# Polymerase basic protein 2 (PB2), Influenza A virus

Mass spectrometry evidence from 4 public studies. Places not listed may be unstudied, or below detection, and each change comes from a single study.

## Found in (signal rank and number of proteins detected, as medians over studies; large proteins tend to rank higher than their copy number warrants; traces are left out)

• A549 cells (Homo sapiens with Influenza A virus): #190 of 6800 (2 studies, 59 to 330)
• iPSC-derived neurons (Homo sapiens with Influenza A virus): #1900 of 8200 (1 study)

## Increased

• PR8 wild-type influenza A virus infection vs mock [human A549 cells]: 690-fold (n=6)
• PR8 virus with NS1 F103/M106 infection vs mock [human A549 cells]: 770-fold (n=6)
• NS1 G184R vs NS1 G184 virus (S103/I106 background) [human A549 cells]: 1.7-fold (n=6)
• NS1 G184R vs NS1 G184 virus (F103/M106 background) [human A549 cells]: 1.7-fold (n=6)
• influenza A virus infection (18 h) vs mock [human A549 cells]: 28-fold (n=3)

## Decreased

• NS1 G184R vs NS1 G184 virus (dsRNA-binding mutant, F103/M106 background) [human A549 cells]: 2.3-fold (n=6)

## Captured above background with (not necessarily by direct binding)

• PB2-FLAG virus pull-down vs untagged virus pull-down, in wild-type cells [anti-FLAG pull-downs from human haploid cells infected with influenza A/PR8 virus]: 110-fold (n=9)
• PB2-FLAG virus pull-down vs untagged virus pull-down, in ANP32 knockout cells [anti-FLAG pull-downs from human haploid cells infected with influenza A/PR8 virus]: 6300-fold (n=9)